== Macaca fascicularis TRAPPC6B, Trafficking protein particle complex subunit 6B ==

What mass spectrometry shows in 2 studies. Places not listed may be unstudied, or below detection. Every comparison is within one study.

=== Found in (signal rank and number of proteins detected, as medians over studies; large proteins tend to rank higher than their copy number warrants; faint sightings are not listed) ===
- spinal cord — #3000 of 5200 (1 study)
- cerebral cortex — #3500 of 5300 (1 study)

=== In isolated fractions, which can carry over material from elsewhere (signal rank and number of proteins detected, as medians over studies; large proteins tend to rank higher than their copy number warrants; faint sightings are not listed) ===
- cerebral cortex, synaptosomes — #2100 of 7900 (1 study)